SEC14 domain and spectrin repeat-containing protein 1 (Sestd1) in Mus musculus

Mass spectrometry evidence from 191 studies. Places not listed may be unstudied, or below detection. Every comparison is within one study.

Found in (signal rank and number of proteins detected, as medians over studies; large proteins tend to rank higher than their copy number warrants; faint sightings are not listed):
spinal cord macrophages | no. 1600 of 8400 (1 study)
cortical neurons (Mus musculus with West Nile virus) | no. 1300 of 4800 (1 study)
embryo head | no. 1700 of 7400 (1 study)
dentate gyrus | no. 1300 of 4700 (1 study)
primary neurons | no. 2000 of 9200 (1 study)
embryonic cerebral cortex | no. 1600 of 6200 (2 studies, 940 to 2300)
cortical neurons | no. 1600 of 5500 (7 studies, 1300 to 3200)
hippocampal graft (Homo sapiens with Mus musculus) | no. 2000 of 7600 (1 study)
hippocampal neurons | no. 2100 of 7300 (2 studies, 1900 to 2300)
mixed forebrain culture | no. 1400 of 3300 (1 study)
GT1-7 cells | no. 1700 of 4200 (1 study)
cortical astrocytes | no. 2100 of 6500 (1 study)
prefrontal cortex | no. 2200 of 6200 (3 studies, 2000 to 2300)
thalamus | no. 2600 of 8800 (1 study)
cultured hippocampal neurons | no. 1900 of 4400 (1 study)
NIH-3T3 cells | no. 2400 of 6800 (3 studies, 2000 to 2700)
cerebellum | no. 2300 of 6000 (7 studies, 1800 to 3200)
cerebral cortex | no. 2400 of 6500 (10 studies, middle half 1900 to 3200)
cortex | no. 2500 of 6700 (1 study)
brainstem | no. 2200 of 5000 (2 studies, 1700 to 2700)
kidney tubules | no. 2600 of 6100 (2 studies, 2500 to 2600)
neocortex | no. 2400 of 5100 (1 study)
N9 microglia | no. 2700 of 6300 (1 study)
brain | no. 2700 of 6000 (26 studies, middle half 1900 to 3100)
fibroblasts | no. 3100 of 7900 (1 study)
inhibitory forebrain neurons | no. 2200 of 3800 (1 study)
podocytes | no. 3000 of 7400 (1 study)
forebrain excitatory neurons | no. 2400 of 4700 (1 study)
hippocampus | no. 2600 of 5300 (19 studies, middle half 2100 to 3200)
striatum | no. 3000 of 6500 (5 studies, 2200 to 4600)
ML-1 cells | no. 3100 of 7000 (1 study)
MH22a cells | no. 3000 of 6300 (1 study)
small cell lung cancer cells | no. 2800 of 5700 (1 study)
pericytes | no. 2600 of 5000 (1 study)
dorsal root ganglion | no. 3400 of 7900 (3 studies, 2800 to 3800)
sciatic nerve | no. 3100 of 6700 (4 studies, 2300 to 3600)
C2C12 cells | no. 3000 of 6100 (2 studies, 2700 to 3300)
cortico-hippocampal neurons | no. 2400 of 3800 (1 study)
subcutaneous adipose tissue | no. 3700 of 8700 (1 study)
thoracic aorta | no. 3600 of 7900 (1 study)
visceral adipose tissue | no. 3800 of 8700 (1 study)
immortalized bone marrow-derived macrophages | no. 3200 of 6300 (1 study)
embryonic fibroblasts | no. 3400 of 6900 (9 studies, middle half 2700 to 4000)
cortical cultures (Mus musculus with Human alphaherpesvirus 1) | no. 2600 of 4100 (1 study)
nucleus accumbens | no. 3100 of 5400 (1 study)
spinal cord | no. 3100 of 5300 (2 studies, 1200 to 4900)
CLU177 cells | no. 2700 of 4100 (1 study)
kidney | no. 3400 of 6300 (12 studies, middle half 2700 to 4000)
mIMCD3 cells | no. 3200 of 5400 (1 study)
Hepa 1-6 cells | no. 2900 of 4500 (1 study)
lung | no. 3600 of 6800 (10 studies, middle half 3200 to 3800)
head | no. 3400 of 5800 (1 study)
cortical cultures | no. 2900 of 4200 (1 study)
lung adenocarcinoma cells | no. 3300 of 5500 (1 study)
embryo | no. 3300 of 5400 (2 studies, 3300 to 3400)
IMG microglial cells | no. 4000 of 7700 (2 studies)
bone marrow-derived macrophages | no. 3700 of 6300 (5 studies, 2800 to 4300)
somites | no. 4000 of 7500 (1 study)
liver | no. 4200 of 8100 (2 studies, 3700 to 4700)
midbrain | no. 3300 of 5100 (1 study)
heart left ventricle | no. 3400 of 5100 (1 study)
muscle stem cells | no. 3900 of 6900 (1 study)
brown adipose tissue | no. 4200 of 7900 (1 study)
right ventricle | no. 3400 of 5100 (1 study)
pancreatic cancer organoids | no. 3500 of 5100 (1 study)
pancreatic epithelial cells | no. 3600 of 5400 (1 study)
glomerulus | no. 4100 of 7200 (2 studies, 3500 to 4800)
hypothalamus | no. 4100 of 7100 (3 studies, 4100 to 4200)
tenocytes | no. 3900 of 6200 (1 study)
primary myoblasts | no. 3800 of 6000 (1 study)
NSC-34 cells | no. 3900 of 6300 (1 study)
J774A.1 cells | no. 3800 of 5900 (1 study)
embryonic stem cells | no. 4200 of 7200 (1 study)
neural progenitor cells | no. 4000 of 6300 (1 study)
RAW264.7 cells | no. 4000 of 6200 (1 study)
CD8+ T cells | no. 4400 of 7700 (1 study)
testis | no. 4800 of 8900 (2 studies, 4500 to 5100)
anterior presomitic mesoderm | no. 4500 of 7500 (1 study)
BV-2 cells | no. 4400 of 7100 (2 studies, 3900 to 5000)
colon epithelial cells | no. 4700 of 7700 (1 study)
cardiac outflow tract | no. 4300 of 6200 (1 study)
gonadal white adipocytes | no. 4800 of 7600 (1 study)
posterior presomitic mesoderm | no. 4800 of 7400 (1 study)
lung fibroblasts | no. 4700 of 7100 (1 study)
stomach | no. 4900 of 7700 (3 studies, 4800 to 5000)
glomeruli | no. 5600 of 9700 (1 study)
mammary xenograft tumor (Homo sapiens with Mus musculus) | no. 5200 of 8100 (1 study)
large intestine | no. 4900 of 7300 (1 study)
intestine | no. 5600 of 8000 (1 study)

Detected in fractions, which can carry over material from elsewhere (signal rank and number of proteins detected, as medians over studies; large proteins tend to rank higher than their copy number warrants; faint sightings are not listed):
inferior colliculus, synaptosome-enriched P2 fraction | no. 770 of 4700 (1 study)
cortical neuron neurites, neurites | no. 980 of 4500 (1 study)
cerebral cortex, synaptoneurosomes | no. 1800 of 8600 (1 study)
cerebral cortex, cytosol | no. 1900 of 8200 (1 study)
cortical neuron soma, soma | no. 1600 of 5800 (1 study)
hippocampus, cytosol | no. 2100 of 7800 (1 study)

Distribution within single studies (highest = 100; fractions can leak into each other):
brain 100, kidney 81, liver 35
brain 100, kidney 77, liver 53
dorsal spinal cord 100, sciatic nerve 44, dorsal root ganglion 35, paw skin 9
fractions of neural stem cells: cytosol 100, whole 64, nucleus 15

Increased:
FACS-sorted blood progenitor cells from mice | GATA-2 -77 enhancer mutant vs wild type | 1.9× (n=3)
cytoplasmic fraction of bone marrow cells from INR leukemic mice co-cultured with bone marrow endothelial cells | Compound 27 Elovl1 inhibitor (5 days) vs vehicle | 2.2× (n=3)
membrane fraction of bone marrow cells from INR leukemic mice co-cultured with bone marrow endothelial cells | Compound 27 Elovl1 inhibitor (7 days) vs vehicle | 1.5× (n=3)
duodenum of adult MCPT5WT x ST2f/f littermate control mice | Hpb infection (day 14) vs naive, in control mice | 1.9× (n=4)
mouse embryonic stem cells (E14TG2a) differentiated towards epiblast-like cells | 24 h of epiblast-like cell induction vs untreated | 2.6× (n=4)
mouse embryonic stem cells (E14TG2a) differentiated towards epiblast-like cells | 48 h of epiblast-like cell induction vs untreated | 5.5× (n=4)
mouse embryonic stem cells (E14TG2a) differentiated towards epiblast-like cells | 72 h of epiblast-like cell induction vs untreated | 8.2× (n=4)
neocortex lysate of CD-1 mice | E15.5 vs E14 | 1.6× (n=3)
preosteoclasts derived from mouse bone marrow cells cultured with M-CSF | RANKL vs no RANKL, both with M-CSF and arginine | 2.1× (n=4)
RAW264.7-Dox-Cas9 mouse macrophage cells with Cas9 induced by doxycycline | Psmb7 knockout vs ROSA control knockout, both stimulated with LPS | 2.4× (n=3)
sorted male germ cells from mouse testis | early pachytene vs zygotene spermatocytes | 1.7× (n=3)

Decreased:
whole aorta of Srf-floxed mice treated with tamoxifen | smooth muscle Srf knockout vs Cre-negative control | 1.6× (n=6)
brain of C57BL/6J mice | 4 weeks vs 1 week of age | 2.1× (n=9)
crude synaptic vesicle fraction from brains of mice | 3 months vs 1 month old, wild type | 2.2× (n=3)
C2C12 mouse myotubes | sorafenib vs DMSO | 2.3× (n=3)
mouse embryonic fibroblasts and early iPSC colonies during reprogramming with Yamanaka factors | day 3 vs day 0 of reprogramming, wild-type | 1.8× (n=3)
mouse embryonic fibroblasts and early iPSC colonies during reprogramming with Yamanaka factors | day 3 vs day 0 of reprogramming, CYLD-deficient | 2.6× (n=3)
intestinal epithelial cells isolated from the colon of mice | wild-type Citrobacter rodentium infection vs uninfected | 1.5× (n=2)
kidney of adult male C57BL/6 mice | sepsis-associated acute kidney injury vs sepsis without kidney injury, both 24 h after LPS | 1.8× (n=6)
mouse NIH/3T3 fibroblasts | cycloheximide vs control | 1.6× (n=4)
RAW264.7-Dox-Cas9 mouse macrophage cells with Cas9 induced by doxycycline | LPS vs untreated, in ROSA control knockout cells | 4.1× (n=3)

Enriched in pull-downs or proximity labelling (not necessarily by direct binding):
anti-mCherry immunoprecipitates from lentivirally transduced primary cortical neurons of mouse embryos cultured in vitro | β4-mCherry pull-down vs mCherry alone | quantified only in β4 bait (n=4)
anti-mCherry immunoprecipitates from lentivirally transduced primary cortical neurons of mouse embryos cultured in vitro | β23-mCherry pull-down vs mCherry alone | quantified only in β23 bait (n=4)
biotinylated proteins captured from hippocampal CA1 of mice | PSD95-TurboID in stratum oriens vs control TurboID | 2.7× (n=4)
biotinylated proteins captured from hippocampal CA1 of mice | PSD95-TurboID in stratum radiatum vs control TurboID | 3.4× (n=4)
biotinylated proteins captured from hippocampal CA1 pyramidal neurons of mice | Homer1 intrabody-TurboID vs control TurboID | 6.7× (n=4)
streptavidin pull-downs of APEX2-biotinylated proteins from the striatum of adult mice with Anxa1-Cre-targeted dopamine axons | Anxa1-Cre APEX2 pull-down vs Cre-negative control, Lrrk2 G2019S vehicle | quantified only in G2019S vehicle (n=3)

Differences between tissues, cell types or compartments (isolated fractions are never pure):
extracellular vesicles from mouse 4T1 breast cancer cells | MoVes vs small EVs | 2× lower (n=3)
Mus musculus | brain capillary fraction vs whole brain lysate | 4.2× lower (n=4)
Mus musculus | isolated brain endothelial cells vs full brain tissue | 3.9× lower (n=4)
Mus musculus | dorsal spinal cord vs dorsal root ganglia | 2.8× higher (n=6)
Mus musculus | kidney vs brain | 1.3× lower (n=2)
Mus musculus nuclear extract | kidney vs liver, ZT7 | quantified only in Kidney ZT7 (n=3)
Mus musculus | liver vs brain | 2.9× lower (n=2)
Mus musculus | liver vs brain | 1.9× lower (n=2)
Mus musculus nuclear extract | lung vs liver, ZT7 | quantified only in Lung ZT7 (n=3)
mouse neural stem cells | nucleus vs whole cell input | 4.2× lower (n=4)
mouse neural stem cells | nucleus vs cytosol | 6.6× lower (n=4)